**Somatostatin receptor type 2 (Sstr2), Mus musculus [P30875]**

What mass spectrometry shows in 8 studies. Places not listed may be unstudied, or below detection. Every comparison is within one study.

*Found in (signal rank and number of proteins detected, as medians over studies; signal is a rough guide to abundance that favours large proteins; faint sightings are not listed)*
* embryonic cerebral cortex — #3200 of 5300 (1 study)
* hippocampal neurons — #4400 of 8000 (1 study)
* brain — #5500 of 8400 (2 studies, 4400 to 6600)
* primary neurons — #6100 of 9200 (1 study)

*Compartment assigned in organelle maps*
* plasma membrane — cortical neurons, primary neurons

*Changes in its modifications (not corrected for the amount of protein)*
* S343 phosphorylation (P30875): hippocampus of adult male C57BL/6N mice | pilocarpine-induced status epilepticus vs mock treatment, both 4 h after, diazepam given to both | 1.4× lower (n=4)
* T356 phosphorylation (P30875): cortex of 4-6 week-old mice | TrkC D240A;D242A knock-in vs wild type | 1.3× higher (n=4)